Title: taf15 (TAF15 RNA polymerase II, TATA box-binding protein (TBP)-associated factor), Danio rerio [A1A5X7]

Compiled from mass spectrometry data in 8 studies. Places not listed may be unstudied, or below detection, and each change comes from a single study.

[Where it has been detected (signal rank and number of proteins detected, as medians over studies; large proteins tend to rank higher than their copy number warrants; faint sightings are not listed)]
  endothelial cells; rank 210 of 2000 (1 study)
  PAC2 cells; rank 540 of 6400 (1 study)
  larval trunk; rank 840 of 5700 (1 study)
  liver; rank 1300 of 5200 (1 study)
  testis; rank 720 of 1100 (1 study)
  atrium; rank 1800 of 5300 (1 study)
  embryo; rank 1700 of 3800 (1 study)
  ventricle; rank 2100 of 5000 (1 study)
  sperm; rank 3200 of 4700 (1 study)